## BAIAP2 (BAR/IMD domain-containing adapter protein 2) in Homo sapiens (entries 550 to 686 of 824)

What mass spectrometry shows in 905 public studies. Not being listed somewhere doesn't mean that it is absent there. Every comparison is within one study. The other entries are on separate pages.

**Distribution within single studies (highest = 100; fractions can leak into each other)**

* HCC1937 cells 100, HCC1187 cells 73, SK-BR-3 cells 70, HCC1954 cells 66, down to BT-549 cells 30
* HCC1419 cells 100, T47D cells 81, SUM149PT cells 78, HCC38 cells 74, down to MCF7 cells 44
* HCC1937 cells 100, HCC1599 cells 62, MDA-MB-468 cells 62, MDA-MB-231 cells 60, down to BT-549 cells 31
* HT-29 cells 100, RKO cells 40, induced pluripotent stem cells 25
* KG-1 cells 100, Kasumi-1 cells 70, SKM-1 cells 25, ME-1 cells 24, down to HEL92.1.7 cells 2
* SK-MEL-1 cells 100, SH-4 cells 72, SK-MEL-3 cells 65, G-361 cells 64, down to A375 cells 44
* ALL-SIL cells 100, HPB-ALL cells 50, KARPAS-45 cells 42, CCRF-HSB-2 cells 42, down to LC4-1 cells 5
* SU.86.86 cells 100, KYSE-270 cells 44, COR-L24 cells 17, TT cells 7
* fractions of trophectoderm stem cells: extracellular vesicles 100, whole 19
* CAL-33 cells 100, HEK293T cells 33, Jurkat cells 3, SK-N-AS cells 2
* HCT116 cells 100, U2OS cells 68, RPE1 cells 34, HEK293T cells 29
* PH5CH hepatocytes 100, SNU-182 cells 78, HuH-6 cells 74, SNU-387 cells 74, down to PLC/PRF/5 cells 15
* A431 cells 100, LPS141 cells 76, MCF7 cells 64, NCI-H1975 cells 42, down to Jurkat cells 5
* colorectal cancer cell lines culture medium 100, pancreatic cancer cell lines culture medium 67, cancer-associated fibroblasts culture medium 66, lung cancer cell lines culture medium 53
* SW1990 cells 100, PANC-1 cells 83, Panc 10.05 cells 63, HPAC cells 46, down to MIA PaCa-2 cells 33
* U2OS cells 100, K562 cells 81, GAMG cells 79, LNCaP cells 48, down to Jurkat cells 4
* PH5CM-LTb1 cells 100, PH5CH cells 87, PH5CH-LTm cells 71, SNU-182 cells 68, down to PLC/PRF/5 cells 13
* GIN28 cells 100, GIN8 cells 60, GIN31 cells 26, astrocytes 20
* GIN8 cells membranes 100, GIN28 cells membranes 87, astrocytes membranes 24, GIN31 cells membranes 22
* PANC-1 cells 100, PANC-1 and stellate cell co-culture 75
* OVSAHO cells 100, NIH:OVCAR-3 cells 91, CaOV3 cells 82, SK-OV-3 cells 71, down to A2780 cells 12
* fractions of DiFi cells: extracellular vesicles 100, heavy extracellular vesicles 10
* K562 cells 100, NOMO-1 cells 25, MOLM-16 cells 8
* fractions of HEK293T cells: SEC61b-positive ER membrane vesicles 100, microsomes 27, whole 12
* fractions of MDA-MB-231 cells: small extracellular vesicles 100, motile vesicles 77, blebbisomes 42, large extracellular vesicles 41

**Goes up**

* CR-1-31-B (10 nM, 36 h) vs DMSO, in BRAF-inhibitor-resistant human A375R melanoma cells selected with PLX4032: 1.5-fold (n=4)
* BRAF-inhibitor-resistant A375R vs parental A375, both DMSO-treated, in BRAF-inhibitor-resistant human A375R melanoma cells selected with PLX4032 vs human A375 melanoma cells: 1.7-fold (n=4)
* NS1 G184R vs NS1 G184 virus (F103/M106 background), in human A549 cells: 1.7-fold (n=6)
* NS1 G184R vs NS1 G184 virus (dsRNA-binding mutant, F103/M106 background), in human A549 cells: 1.6-fold (n=6)
* bleomycin (60 ug/mL, 72 h) vs DMSO control, in human A549 lung adenocarcinoma cells: 1.7-fold (n=5)
* TGS1 knockdown vs control shRNA, in human acute myeloid leukaemia cells: 1.5-fold (n=3)
* term vs second trimester gestation, in extracellular vesicles isolated from human amniotic fluid: 2.7-fold (n=6)
* triple-negative breast tumor vs matched adjacent non-tumor tissue, in surgically resected breast tissue from patients with triple-negative breast cancer: 1.8-fold (n=9)
* day 43 vs day 0 of differentiation, in human cerebral organoids derived from stem cells: 1.5-fold (n=4)
* colorectal cancer vs adenoma, in colorectal carcinoma tissue vs colorectal adenoma tissue: 2.2-fold (n=30)
* cortical organoids (IDMA medium) vs undifferentiated iPSCs, in 10-week cortical organoids differentiated from human induced pluripotent stem cells vs human induced pluripotent stem cells (UCLiOO017-A-1 line): 3.1-fold (n=3)
* FBL knockdown vs scrambled control, 48 h, in cultured human cells: 1.5-fold (n=3)
* embryoid bodies vs iPSCs, in embryoid bodies differentiated from human hi12 iPSCs vs human hi12 induced pluripotent stem cells: 1.5-fold (n=3)
* 5 µM FRB56 vs untreated, in patient-derived GNS166 glioma stem cells cultured as adherent neural stem cell cultures: 1.5-fold (n=4)
* hypoxia (1% O2, 1 week) vs normoxia (21% O2), in human HEK293 wild-type cells: 1.9-fold (n=3)
* TSPAN2 overexpression vs CD63 overexpression, in extracellular vesicles from human HEK-293T cells: 2.4-fold (n=3)
* acetaminophen plus interleukin-6 vs interleukin-6 alone, in human HepG2 hepatoma cells: 2.3-fold (n=3)
* acetaminophen vs DMSO vehicle, in human HepG2 hepatoma cells: 2.1-fold (n=3)
* IQGAP1 knockout vs parental, in human HFE145 gastric epithelial cells: 2-fold (n=4)
* MG132 (from 2 h after infection) vs no MG132, in vaccinia virus infection at 12 h, in human HFFF-TERT fibroblasts: 1.3-fold (n=3)
* Ngn2-induced neurons (18 days) vs hiPSCs, in human hiPSC-derived Ngn2-induced neurons vs human hiPSCs: 4.1-fold (n=2)
* day 1 vs day 0 of neuronal differentiation, in H9 human embryonic stem cells differentiating into induced neurons by NGN2 induction: 1.7-fold (n=2)
* day 2 vs day 0 of neuronal differentiation, in H9 human embryonic stem cells differentiating into induced neurons by NGN2 induction: 2.2-fold (n=2)
* day 4 vs day 0 of neuronal differentiation, in H9 human embryonic stem cells differentiating into induced neurons by NGN2 induction: 2.3-fold (n=2)
* day 6 vs day 0 of neuronal differentiation, in H9 human embryonic stem cells differentiating into induced neurons by NGN2 induction: 2.6-fold (n=2); this study has 3 more such comparisons
* 9 days of differentiation vs undifferentiated iPSCs, in human iPSC-derived NGN2-induced glial-free excitatory neurons (igNeurons) differentiated from iPSCs: 3.9-fold (n=3)
* day 40 neurons vs undifferentiated iPSCs, in human iPSC-derived NGN2-induced glial-free excitatory neurons (igNeurons) differentiated from iPSCs: 4-fold (n=3)
* day 7 of neuronal induction vs undifferentiated iPSCs, in human iPSC-derived cells carrying doxycycline-inducible NGN2, cultured feeder-free: 1.5-fold (n=3)
* day 17 of differentiation vs day 0, in human induced pluripotent stem cells differentiated into keratinocytes in culture: 7.7-fold (n=5)
* day 3 of neuronal differentiation vs undifferentiated iPSCs, in human KOLF2.1J iPSCs differentiated into neurons in culture: 4.2-fold (n=5)
* day 7 of neuronal differentiation vs undifferentiated iPSCs, in human KOLF2.1J iPSCs differentiated into neurons in culture: 1.5-fold (n=5)
* day 14 of neuronal differentiation vs undifferentiated iPSCs, in human KOLF2.1J iPSCs differentiated into neurons in culture: 1.6-fold (n=5)
* day 21 of neuronal differentiation vs undifferentiated iPSCs, in human KOLF2.1J iPSCs differentiated into neurons in culture: 1.7-fold (n=5)
* day 28 of neuronal differentiation vs undifferentiated iPSCs, in human KOLF2.1J iPSCs differentiated into neurons in culture: 2.8-fold (n=5)
* day 1 vs day 0 of doxycycline-induced NGN3 differentiation, in human NGN3-inducible iPSC-derived neurons (NGN3m line) differentiated in culture: 2.7-fold (n=3)
* day 3 vs day 0 of doxycycline-induced NGN3 differentiation, in human NGN3-inducible iPSC-derived neurons (NGN3m line) differentiated in culture: 4-fold (n=3)
* day 5 vs day 0 of doxycycline-induced NGN3 differentiation, in human NGN3-inducible iPSC-derived neurons (NGN3m line) differentiated in culture: 2.6-fold (n=3)
* day 7 of differentiation vs day 0 iPSCs, in human Ff-I01 iPSCs differentiated into hepatocyte-like cells in 2D culture: 1.5-fold (n=3)
* day 17 of differentiation vs day 0 iPSCs, in human Ff-I01 iPSCs differentiated into hepatocyte-like cells in 2D culture: 1.5-fold (n=2)
* day 21 of differentiation vs day 0 iPSCs, in human Ff-I01 iPSCs differentiated into hepatocyte-like cells in 2D culture: 1.5-fold (n=3)
* RNF19B activation vs non-targeting control, both after CTL019 CAR-T cells, in human JeKo-1 mantle cell lymphoma cells with CRISPR activation: 1.9-fold (n=3)
* CTL019 CAR-T cells (3 days) vs no CAR-T cells, non-targeting control, in human JeKo-1 mantle cell lymphoma cells with CRISPR activation: 2-fold (n=3)
* MYLIP knockdown vs non-targeting control, in lysosomes isolated by Lyso-IP from human K562 CRISPRi cells (total lysosomal extract): 1.4-fold (n=3)
* 10 nM R1881 vs ethanol vehicle, in human LNCaP cells grown in charcoal-stripped serum medium: 1.8-fold (n=3)
* doxycycline-induced expanded PABPN1 (Ala16) vs vehicle, in cytosolic fraction of human MB135 myoblasts with inducible PABPN1 Ala16: 2.2-fold (n=3)
* doxycycline-induced expanded PABPN1 (Ala16) vs vehicle, in soluble nuclear fraction of human MB135 myoblasts with inducible PABPN1 Ala16: 4.4-fold (n=3)
* doxycycline-induced EWSR1-FLI1 knockdown vs untreated, in human MHH-ES-1 Ewing sarcoma cells with doxycycline-inducible EWSR1-FLI1 shRNA: 1.7-fold (n=3)
* M2a (M-CSF, then IL-4 and IL-13) vs M1 (GM-CSF, then LPS and IFN-γ), in primary human monocyte-derived macrophages differentiated in vitro from blood CD14+ monocytes: quantified only in M2a (n=4)
* CAF-induced MDSC vs immature dendritic cells, in monocyte-derived myeloid cells from healthy human blood donors: 5.6-fold (n=3)
* neural progenitor cells vs pluripotent stem cells, in neural progenitor cells differentiated from human induced pluripotent stem cells vs human induced pluripotent stem cells: quantified only in NPC (n=6)
* day 21 neural stem cells vs day 0 iPSCs, in 3D neural stem cell spheroids derived from human SBAD2 iPSCs by neural induction vs human SBAD2 induced pluripotent stem cells: quantified only in D21 control (n=5)
* fragile X syndrome vs control, in neurons differentiated from human pluripotent stem cells: 1.5-fold (n=4)
* day 3 vs day 0 of neuronal induction, 2D culture, in human ReNcell neural stem cells differentiated into neurons: 1.6-fold (n=2)
* day 18 vs day 0 of neuronal induction, 2D culture, in human ReNcell neural stem cells differentiated into neurons: 1.3-fold (n=2)
* miR-143 mimic vs scrambled control miRNA, in primary human retinal endothelial cells: 1.8-fold (n=4)
* palbociclib alone (enlarged) vs palbociclib plus Torin1 for 6 days, in human RPE1 cells arrested in G1 with palbociclib: 1.4-fold (n=3)
* ELX/TEZ/IVA treatment vs baseline before treatment, in sputum of people with cystic fibrosis: 1.9-fold (n=23)
* MZ1-resistant vs parental, in human SUM159 breast cancer cells: 1.9-fold (n=4)
* PMA-differentiated M0 macrophages vs undifferentiated THP-1 monocytes, in PMA-differentiated human THP-1 macrophages vs human THP-1 cells: 3.8-fold (n=3)
* 1 nM R1881 for 28 h vs DMSO, in human VCaP prostate cancer cells after 2 days in hormone-deprived medium: 1.8-fold (n=3)

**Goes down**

* PeS-9 (4 µM, 48 h) vs DMSO vehicle, in human 22Rv1 prostate cancer cells: 1.7-fold (n=3)
* 22Rv1 prostate cancer cells vs benign RWPE-1 cells, both in MEM, in human 22Rv1 prostate cancer cells vs human RWPE-1 benign prostate epithelial cells: 3.7-fold (n=3)
* osteogenic induction for 14 days vs growth medium (day 0), mock control cells, in human ASC/TERT1 adipose-derived mesenchymal stem cells carrying an empty vector: 3.1-fold (n=3)
* osteogenic induction for 14 days vs growth medium (day 0), control shRNA cells, in human ASC/TERT1 adipose-derived mesenchymal stem cells carrying a control shRNA vector: 1.6-fold (n=3)
* BT-549 triple-negative breast cancer cells vs non-tumorigenic MCF-10A cells, in human BT-549 breast cancer cells vs human MCF-10A breast epithelial cells: 11-fold (n=9)
* RS-35d (20 µM, 24 h) vs DMSO vehicle, in human BxPC-3 pancreatic ductal adenocarcinoma cells: 2.4-fold (n=3)
* development group (neonates and infants) vs children and adults, in brain microvessels isolated from post-mortem human cortex: 2.4-fold (n=10)
* differentiated cells vs stem cells, in differentiated epithelial cells of human colon organoids grown in vitro vs stem cells of human colon organoids grown in vitro: 1.8-fold (n=3)
* Torin plus CK2 inhibitor vs Torin alone, in cultured human cells (FamB set): 1.3-fold (n=4)
* 60 days of differentiation vs undifferentiated stem cells, in human neocortex-derived neuroepithelial stem cell cultures: 2.4-fold (n=3)
* 120 days of differentiation vs undifferentiated stem cells, in human neocortex-derived neuroepithelial stem cell cultures: 1.8-fold (n=2)
* rosiglitazone vs solvent control, in adipocytes differentiated in culture from stromal vascular fraction cells of human subcutaneous adipose tissue: 1.5-fold (n=7)
* STIL vs FOXJ1-negative epithelium, in laser-microdissected epithelial cells from human fallopian tube lesions and high-grade serous carcinoma: 1.8-fold (n=8)
* p53 signature vs FOXJ1-negative epithelium, in laser-microdissected epithelial cells from human fallopian tube lesions and high-grade serous carcinoma: 1.7-fold (n=5)
* gefitinib-resistant HCC827/GR vs parental HCC827, in human HCC827 lung adenocarcinoma cells: 1.7-fold (n=3)
* MRPS31 knockout vs wild type, in human HEK293 cells: 2-fold (n=4)
* MVA infection with cytosine arabinoside (18 h) vs mock-infected, in human HFFF-TERT telomerase-immortalised foreskin fibroblasts: 1.4-fold (n=2)
* Torin2 (24 h) vs DMSO, in human HMC3 microglial cells: 1.6-fold (n=3)
* PSTK knockout vs wild type, in human HT-1080 cells: 1.6-fold (n=5)
* PSTK knockout vs wild type, both treated with BSO, in human HT-1080 cells: 1.8-fold (n=5)
* 10 µM DUBTAC A1 (48 h) vs DMSO, in human Huh7 cells: 1.7-fold (n=3)
* Zika virus infection vs mock, in empty-vector control cells, in human Huh7.5 hepatoma cells transduced with lentivirus: 1.8-fold (n=4)
* dengue virus 2 infection vs mock, in empty-vector control cells, in human Huh7.5 hepatoma cells transduced with lentivirus: 2.7-fold (n=5)
* iPSC 201B7 vs parental dermal fibroblasts, in human induced pluripotent stem cells 201B7 vs human dermal fibroblasts HDF1388 in culture: 2.1-fold (n=3)
* JC polyomavirus infection (day 21) vs mock infection, in small extracellular vesicles from the supernatant of human iPSC-derived astrocytes: 1.8-fold (n=4)
* JC polyomavirus infection (day 28) vs mock infection, in small extracellular vesicles from the supernatant of human iPSC-derived astrocytes: 1.9-fold (n=4)
* TNFα and IL-1β stimulation (14 days) vs unstimulated, in small extracellular vesicles from the supernatant of human iPSC-derived astrocytes: 2.5-fold (n=5)
* day 60 vs day 5 of maturation, cTnC D65A mutant, in human iPSC-derived cardiomyocytes: 3.6-fold (n=3)
* day 5 vs day 3 of doxycycline-induced NGN3 differentiation, in human NGN3-inducible iPSC-derived neurons (NGN3m line) differentiated in culture: 1.5-fold (n=3)
* HSV-1 (MOI 1, 5 days) vs mock infection, in human iPSC-derived (KOLF2.1J) neurons differentiated for 21 days: 1.7-fold (n=3)
* apical-out suspension culture vs Matrigel culture, both in differentiation medium for 6 days, in human jejunal enteroids derived from adult stem cells: 2-fold (n=4)
* chromophobe renal cell carcinoma tumour vs adjacent healthy kidney tissue, in adjacent non-tumour kidney tissue from patients with chromophobe renal cell carcinoma: quantified only in healthy kidney (n=10)
* day 34 vs day 22 of differentiation, in kidney organoids differentiated from human induced pluripotent stem cells: 2.1-fold (n=3)
* differentiation day 2 (48 h) vs proliferating myoblasts (day -1), in immortalized human KM155C25 skeletal muscle satellite cells: 1.5-fold (n=3)
* differentiation day 3 (72 h) vs proliferating myoblasts (day -1), in immortalized human KM155C25 skeletal muscle satellite cells: 1.6-fold (n=3)
* differentiation day 4 (96 h) vs proliferating myoblasts (day -1), in immortalized human KM155C25 skeletal muscle satellite cells: 1.4-fold (n=3)
* LNCaP prostate cancer cells vs benign RWPE-1 cells, both in MEM, in human LNCaP prostate cancer cells vs human RWPE-1 benign prostate epithelial cells: 1.6-fold (n=3)
* compound T (48 h) vs DMSO, in human LNCaP cells: 1.9-fold (n=3)
* TGF-β1 (10 days) vs untreated, in human MCF10A cells: 1.3-fold (n=2)
* long-term estrogen-deprived (LTED) vs parental, both serum-starved and unstimulated, in human MCF7 breast cancer cells: 2-fold (n=3)
* tamoxifen-resistant (TAMR) vs parental, both serum-starved and unstimulated, in human MCF7 breast cancer cells: 1.8-fold (n=3)
* long-term estrogen-deprived (LTED) cells in their own estrogen-free medium vs parental cells in normal medium, in human MCF7 breast cancer cells: 1.7-fold (n=3)
* tamoxifen-resistant (TAMR) cells with 4-hydroxytamoxifen vs parental cells in normal medium, in human MCF7 breast cancer cells: 1.5-fold (n=3)
* long-term estrogen deprivation vs parental regular medium, in human MCF7 breast cancer cells: 1.8-fold (n=3)
* MDA-MB-231 triple-negative breast cancer cells vs non-tumorigenic MCF-10A cells, in human MDA-MB-231 breast cancer cells vs human MCF-10A breast epithelial cells: 2.5-fold (n=9)
* M1 polarization (LPS + IFN-gamma) vs M2 polarization (IL-4 + IL-13), in in vitro polarized macrophages derived from blood monocytes of healthy donors: 3.5-fold (n=3)
* IFN-γ (48 h) vs no IFN-γ, both with negative control siRNA, in human NCI-H1944 lung adenocarcinoma cells: 1.3-fold (n=3)
* IFN-γ (48 h) vs no IFN-γ, both with PTP4A1 siRNA, in human NCI-H1944 lung adenocarcinoma cells: 1.4-fold (n=3)
* TGF-beta (24 h) vs unstimulated, in human NCI-H1975 lung carcinoma cells: 1.8-fold (n=3)
* day 120 vs day 40 in hSYN1::dTomato+ neurons, in hSYN1::dTomato-positive cells FACS-sorted from telencephalic organoids grown from human H9 dual reporter stem cells: 1.3-fold (n=3)
* BCL2 inhibitor (72 h) vs DMSO, in human high-grade serous ovarian cancer cells: 1.9-fold (n=3)